# LARS, Leucyl-tRNA synthetase in Sus scrofa

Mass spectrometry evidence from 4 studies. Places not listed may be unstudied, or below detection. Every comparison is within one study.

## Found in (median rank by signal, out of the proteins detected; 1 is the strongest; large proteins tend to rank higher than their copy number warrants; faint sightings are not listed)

granulosa cells — rank 450 of 4300 (1 study)
peripheral blood mononuclear cells — rank 570 of 2800 (1 study)
left atrium — rank 890 of 5200 (1 study)
left ventricle — rank 910 of 5000 (1 study)
right ventricle — rank 1100 of 5000 (1 study)
right atrium — rank 1100 of 5200 (1 study)
duodenum — rank 1000 of 3500 (1 study)
proximal colon — rank 1000 of 3500 (1 study)
stomach fundus — rank 880 of 2400 (1 study)
distal colon — rank 1100 of 3200 (1 study)
stomach pylorus — rank 1200 of 3000 (1 study)
cecum — rank 1300 of 3500 (1 study)
ileum — rank 1300 of 3300 (1 study)
jejunum — rank 1800 of 3500 (1 study)